**DNA-directed RNA polymerase I subunit RPA2 (polr1b), Danio rerio**

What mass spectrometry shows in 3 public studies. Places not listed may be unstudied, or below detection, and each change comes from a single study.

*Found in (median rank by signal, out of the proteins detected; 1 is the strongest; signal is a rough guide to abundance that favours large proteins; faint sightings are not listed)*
PAC2 cells: rank 2200 of 6400 (1 study)
larval trunk: rank 3000 of 6800 (1 study)
embryo: rank 4800 of 7700 (1 study)

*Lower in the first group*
day 28 (late stationary phase) vs day 4 (early exponential phase), in zebrafish PAC2 embryonic cell line cultured cells: 1.6-fold (n=3)
day 18 (early stationary phase) vs day 7 (mid-exponential phase), in zebrafish PAC2 embryonic cell line cultured cells: 1.6-fold (n=3)